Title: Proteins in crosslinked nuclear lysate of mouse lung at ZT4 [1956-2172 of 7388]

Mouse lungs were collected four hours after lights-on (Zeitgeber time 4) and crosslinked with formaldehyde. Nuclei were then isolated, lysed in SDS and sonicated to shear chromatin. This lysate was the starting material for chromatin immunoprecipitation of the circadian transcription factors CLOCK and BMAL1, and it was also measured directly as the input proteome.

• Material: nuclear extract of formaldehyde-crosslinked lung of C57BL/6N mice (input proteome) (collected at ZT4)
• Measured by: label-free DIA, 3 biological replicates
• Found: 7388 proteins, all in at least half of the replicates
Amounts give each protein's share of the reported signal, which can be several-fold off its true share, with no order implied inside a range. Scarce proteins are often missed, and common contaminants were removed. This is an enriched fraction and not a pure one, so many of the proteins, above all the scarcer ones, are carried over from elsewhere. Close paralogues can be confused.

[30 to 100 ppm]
symbol	accession	description
Abcb1a	P21447	ATP-dependent translocase ABCB1
Acbd5	Q5XG73	Acyl-CoA-binding domain-containing protein 5
Actr10	Q9QZB7	Actin-related protein 10
Adcy4	Q91WF3	Adenylate cyclase type 4
Adh5	P28474	Alcohol dehydrogenase class-3
Ago2	Q8CJG0	Protein argonaute-2
Aldh7a1	Q9DBF1	Alpha-aminoadipic semialdehyde dehydrogenase
Aldh9a1	Q9JLJ2	4-trimethylaminobutyraldehyde dehydrogenase
Ankrd13a	Q80UP5	Ankyrin repeat domain-containing protein 13A
Ankrd44	B2RXR6	Serine/threonine-protein phosphatase 6 regulatory ankyrin repeat subunit B
Ap3m1	Q9JKC8	AP-3 complex subunit mu-1
Aprt	P08030	Adenine phosphoribosyltransferase
Arap3	Q8R5G7	Arf-GAP with Rho-GAP domain, ANK repeat and PH domain-containing protein 3
Arhgap29	Q8CGF1	Rho GTPase-activating protein 29
Arl15	Q8BGR6	ADP-ribosylation factor-like protein 15
Arpin	Q9D0A3	Arpin
Asph	Q8BSY0	Aspartyl/asparaginyl beta-hydroxylase
Atox1	O08997	Copper transport protein ATOX1
Atp5f1d	Q9D3D9	ATP synthase F(1) complex subunit delta, mitochondrial
Atp6ap1	Q9R1Q9	V-type proton ATPase subunit S1
Auh	Q9JLZ3	Methylglutaconyl-CoA hydratase, mitochondrial
Bmpr2	O35607	Bone morphogenetic protein receptor type-2
C4b	P01029	Complement C4-B
C5	P06684	Complement C5
Camk2g	Q923T9	Calcium/calmodulin-dependent protein kinase type II subunit gamma
Cask	O70589	Peripheral plasma membrane protein CASK
Caskin2	Q8VHK1	Caskin-2
Cbx5	Q61686	Chromobox protein homolog 5
Ccar2	Q8VDP4	Cell cycle and apoptosis regulator protein 2
Cd47	Q61735	Leukocyte surface antigen CD47
Cd99l2	Q8BIF0	CD99 antigen-like protein 2
Cdc42bpb	Q7TT50	Serine/threonine-protein kinase MRCK beta
Cdc42ep4	Q9JM96	Cdc42 effector protein 4
Cdc5l	Q6A068	Cell division cycle 5-like protein
Cenpv	Q9CXS4	Centromere protein V
Cggbp1	Q8BHG9	CGG triplet repeat-binding protein 1
Cgnl1	Q6AW69	Cingulin-like protein 1
Chmp1b1	Q99LU0	Charged multivesicular body protein 1B1
Ckap5	A2AGT5	Cytoskeleton-associated protein 5
Ckmt1	P30275	Creatine kinase U-type, mitochondrial
Clec11a	O88200	C-type lectin domain family 11 member A
Clec14a	Q8VCP9	C-type lectin domain family 14 member A
Cmas	Q99KK2	N-acylneuraminate cytidylyltransferase
Cnbp	P53996	CCHC-type zinc finger nucleic acid binding protein
Col14a1	Q80X19	Collagen alpha-1(XIV) chain
Colec12	Q8K4Q8	Collectin-12
Commd1	Q8K4M5	COMM domain-containing protein 1
Cp	Q61147	Ceruloplasmin
Cstf1	Q99LC2	Cleavage stimulation factor subunit 1
Cth	Q8VCN5	Cystathionine gamma-lyase
Cul5	Q9D5V5	Cullin-5
Cyria	Q8BHZ0	CYFIP-related Rac1 interactor A
Dapk3	O54784	Death-associated protein kinase 3
Dbn1	Q9QXS6	Drebrin
Dhrs1	Q99L04	Dehydrogenase/reductase SDR family member 1
Dhrs7	Q9CXR1	Dehydrogenase/reductase SDR family member 7
Dock4	P59764	Dedicator of cytokinesis protein 4
Dock7	Q8R1A4	Dedicator of cytokinesis protein 7
Dock9	Q8BIK4	Dedicator of cytokinesis protein 9
Dpp4	P28843	Dipeptidyl peptidase 4
Dsp	E9Q557	Desmoplakin
Echdc3	Q9D7J9	Enoyl-CoA hydratase domain-containing protein 3, mitochondrial
Eci2	Q9WUR2	Enoyl-CoA delta isomerase 2
Eef1akmt1	Q9CY45	EEF1A lysine methyltransferase 1
Efnb2	P52800	Ephrin-B2
Eif4a3	Q91VC3	Eukaryotic initiation factor 4A-III
Eipr1	Q8K0G5	EARP and GARP complex-interacting protein 1
Erbb2	P70424	Receptor tyrosine-protein kinase erbB-2
Erbin	Q80TH2	Erbin
Erlin2	Q8BFZ9	Erlin-2
Exoc4	O35382	Exocyst complex component 4
F12	Q80YC5	Coagulation factor XII
F13a1	Q8BH61	Coagulation factor XIII A chain
Faf2	Q3TDN2	FAS-associated factor 2
FAM120A	Q6A0A9	Constitutive coactivator of PPAR-gamma-like protein 1
Fbln2	P37889	Fibulin-2
Fen1	P39749	Flap endonuclease 1
Fgd5	Q80UZ0	FYVE, RhoGEF and PH domain-containing protein 5
Fmo3	P97501	Flavin-containing monooxygenase 3
Fth1	P09528	Ferritin heavy chain
Gbp5	Q8CFB4	Guanylate-binding protein 5
Gcn1	E9PVA8	Stalled ribosome sensor GCN1
Gipc2	Q9Z2H7	PDZ domain-containing protein GIPC2
Gmpr2	Q99L27	GMP reductase 2
Gmps	Q3THK7	GMP synthase [glutamine-hydrolyzing]
Gnl1	P36916	Guanine nucleotide-binding protein-like 1
Gps2	Q921N8	G protein pathway suppressor 2
Gulp1	Q8K2A1	PTB domain-containing engulfment adapter protein 1
H2-Q10	P01898	H-2 class I histocompatibility antigen, Q10 alpha chain
Hcls1	P49710	Hematopoietic lineage cell-specific protein
Hip1r	Q9JKY5	Huntingtin-interacting protein 1-related protein
Homer3	Q99JP6	Homer protein homolog 3
Hook3	Q8BUK6	Protein Hook homolog 3
Hprt1	P00493	Hypoxanthine-guanine phosphoribosyltransferase
Hs2st1	Q8R3H7	Heparan sulfate 2-O-sulfotransferase 1
Hspb7	P35385	Heat shock protein beta-7
Hsph1	Q61699	Heat shock protein 105 kDa
Huwe1	Q7TMY8	E3 ubiquitin-protein ligase HUWE1
Hypk	Q9CR41	Huntingtin-interacting protein K
Igtp	Q9DCE9	Immunity-related GTPase family M protein 3
Impdh2	P24547	Inosine-5'-monophosphate dehydrogenase 2
Isoc1	Q91V64	Isochorismatase domain-containing protein 1
Klc4	Q9DBS5	Kinesin light chain 4
Ldhb	P16125	L-lactate dehydrogenase B chain
Lgmn	O89017	Legumain
Man2b2	O54782	Epididymis-specific alpha-mannosidase
Mapkapk2	P49138	MAP kinase-activated protein kinase 2
Me2	Q99KE1	NAD-dependent malic enzyme, mitochondrial
Mgst3	Q9CPU4	Glutathione S-transferase 3, mitochondrial
Mmp9	P41245	Matrix metalloproteinase-9
Mmrn2	A6H6E2	Multimerin-2
Mpo	P11247	Myeloperoxidase
Msra	Q9D6Y7	Mitochondrial peptide methionine sulfoxide reductase
Mxra8	Q9DBV4	Matrix remodeling-associated protein 8
Myo5b	P21271	Unconventional myosin-Vb
Nbas	E9Q411	Neuroblastoma amplified sequence
Ndufs8	Q8K3J1	NADH dehydrogenase [ubiquinone] iron-sulfur protein 8, mitochondrial
Ndufv3	Q3U422	Isoform of Q8BK30, NADH dehydrogenase [ubiquinone] flavoprotein 3, mitochondrial
Neb	A0A571BF46	Isoform of A0A571BF58, Nebulin
Nmi	O35309	N-myc-interactor
Nop56	Q9D6Z1	Nucleolar protein 56
Nop58	Q6DFW4	Nucleolar protein 58
Nudcd2	Q9CQ48	NudC domain-containing protein 2
Ociad1	Q9CRD0	OCIA domain-containing protein 1
Olfml3	Q8BK62	Olfactomedin-like protein 3
Pafah1b3	Q61205	Platelet-activating factor acetylhydrolase IB subunit alpha1
Palm	Q9Z0P4	Paralemmin-1
Pdcd5	P56812	Programmed cell death protein 5
Pdgfrb	P05622	Platelet-derived growth factor receptor beta
Pdxdc1	Q99K01	Pyridoxal-dependent decarboxylase domain-containing protein 1
Pfdn1	Q9CWM4	Prefoldin subunit 1
Pgm5	Q8BZF8	Phosphoglucomutase-like protein 5
Pigs	Q6PD26	GPI-anchor transamidase component PIGS
Pip4k2c	Q91XU3	Phosphatidylinositol 5-phosphate 4-kinase type-2 gamma
Plaa	P27612	Phospholipase A-2-activating protein
Plcd1	Q8R3B1	1-phosphatidylinositol 4,5-bisphosphate phosphodiesterase delta-1
Plcg1	Q62077	1-phosphatidylinositol 4,5-bisphosphate phosphodiesterase gamma-1
Plin3	Q9DBG5	Perilipin-3
Plrg1	Q922V4	Pleiotropic regulator 1
Poglut3	G5E897	Protein O-glucosyltransferase 3
Poldip3	Q8BG81	Polymerase delta-interacting protein 3
Polr2b	Q8CFI7	DNA-directed RNA polymerase II subunit RPB2
Polr2l	P62876	DNA-directed RNA polymerases I, II, and III subunit RPABC5
Ppp1r12b	Q8BG95	Protein phosphatase 1 regulatory subunit 12B
Ppp1r16b	Q8VHQ3	Protein phosphatase 1 regulatory inhibitor subunit 16B
Ppp1r2	Q9DCL8	Protein phosphatase inhibitor 2
Ppp6r1	Q7TSI3	Serine/threonine-protein phosphatase 6 regulatory subunit 1
Prkca	P20444	Protein kinase C alpha type
Prkci	Q62074	Protein kinase C iota type
Prkra	Q9WTX2	Interferon-inducible double-stranded RNA-dependent protein kinase activator A
Prodh	Q9WU79	Proline dehydrogenase 1, mitochondrial
Prpf38b	Q80SY5	Pre-mRNA-splicing factor 38B
Prpf4	Q9DAW6	U4/U6 small nuclear ribonucleoprotein Prp4
Psmb8	P28063	Proteasome subunit beta type-8
Psmf1	Q8BHL8	Proteasome inhibitor PI31 subunit
Ptgr1	Q91YR9	Prostaglandin reductase 1
Ptgr3	Q8BGC4	Prostaglandin reductase-3
Ptp4a2	O70274	Protein tyrosine phosphatase type IVA 2
Radil	Q69Z89	Ras-associating and dilute domain-containing protein
Ralgapb	Q8BQZ4	Ral GTPase-activating protein subunit beta
Ranbp2	Q9ERU9	E3 SUMO-protein ligase RanBP2
Raver1	Q9CW46	Ribonucleoprotein PTB-binding 1
Rbm8a	Q9CWZ3	RNA-binding protein 8A
Rcc2	Q8BK67	Protein RCC2
Rcor3	Q6PGA0	REST corepressor 3
Rcsd1	Q3UZA1	CapZ-interacting protein
Rnf114	Q9ET26	E3 ubiquitin-protein ligase RNF114
Rock1	P70335	Rho-associated protein kinase 1
Rock2	P70336	Rho-associated protein kinase 2
Scrn1	Q9CZC8	Secernin-1
Sec24b	Q80ZX0	Sec24 related gene family, member B (S. cerevisiae)
Sel1l	Q9Z2G6	Protein sel-1 homolog 1
Serpinc1	P32261	Antithrombin-III
Sf3b6	P59708	Splicing factor 3B subunit 6
Sin3a	Q60520	Paired amphipathic helix protein Sin3a
Skt	A2AQ25	Sickle tail protein
Slc25a11	Q9CR62	Mitochondrial 2-oxoglutarate/malate carrier protein
Slpi	P97430	Antileukoproteinase
Sltm	Q8CH25	SAFB-like transcription modulator
Smarce1	O54941	SWI/SNF-related matrix-associated actin-dependent regulator of chromatin subfamily E member 1
Smc1a	Q9CU62	Structural maintenance of chromosomes protein 1A
Snap29	Q9ERB0	Synaptosomal-associated protein 29
Snx4	Q91YJ2	Sorting nexin-4
Sort1	Q6PHU5	Sortilin
Spcs1	Q9D958	Signal peptidase complex subunit 1
Specc1	Q5SXY1	Cytospin-B
Srgap2	Q91Z67	SLIT-ROBO Rho GTPase-activating protein 2
Srprb	P47758	Signal recognition particle receptor subunit beta
Srsf10	Q9R0U0	Serine/arginine-rich splicing factor 10
Stk4	Q9JI11	Serine/threonine-protein kinase 4
Stmn1	P54227	Stathmin
Strn4	P58404	Striatin-4
Stt3a	P46978	Dolichyl-diphosphooligosaccharide--protein glycosyltransferase subunit STT3A
Stx3	Q64704	Syntaxin-3
Stxbp6	Q8R3T5	Syntaxin-binding protein 6
Synj2bp	Q9D6K5	Synaptojanin-2-binding protein
Synpo	Q8CC35	Synaptopodin
Tbcb	Q9D1E6	Tubulin-folding cofactor B
Timm44	O35857	Mitochondrial import inner membrane translocase subunit TIM44
Tiprl	Q8BH58	TIP41-like protein
Tom1	O88746	Target of Myb1 membrane trafficking protein
Tomm70	Q9CZW5	Mitochondrial import receptor subunit TOM70
Top1	Q04750	DNA topoisomerase 1
Trap1	Q9CQN1	Heat shock protein 75 kDa, mitochondrial
Trappc8	A0A286YCX6	Trafficking protein particle complex 8
Trim6	Q8BGE7	Tripartite motif-containing protein 6
Trip6	Q9Z1Y4	Thyroid receptor-interacting protein 6
Txndc17	Q9CQM5	Thioredoxin domain-containing protein 17
Ube2l6	Q9QZU9	Ubiquitin/ISG15-conjugating enzyme E2 L6
Ube2m	P61082	NEDD8-conjugating enzyme Ubc12
Ube2o	Q6ZPJ3	(E3-independent) E2 ubiquitin-conjugating enzyme UBE2O
Ufc1	Q9CR09	Ubiquitin-fold modifier-conjugating enzyme 1
Upf1	Q9EPU0	Regulator of nonsense transcripts 1
Vbp1	P61759	Prefoldin subunit 3
Xrn2	Q9DBR1	5'-3' exoribonuclease 2
Ykt6	Q9CQW1	Synaptobrevin homolog YKT6
Ywhah	P68510	14-3-3 protein eta